Title: BolA family protein (TGGT1_230070) in Toxoplasma gondii

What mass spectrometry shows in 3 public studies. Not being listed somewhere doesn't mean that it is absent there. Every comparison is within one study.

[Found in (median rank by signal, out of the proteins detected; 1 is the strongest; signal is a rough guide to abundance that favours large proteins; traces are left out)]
cultured cells  no. 1800 of 2600 (1 study)
tachyzoites  no. 2800 of 4800 (2 studies, 2100 to 3600)

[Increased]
iron depletion (deferoxamine) vs control [Toxoplasma gondii GT1 tachyzoites purified from infected human foreskin fibroblast cultures]: 1.5× (n=3)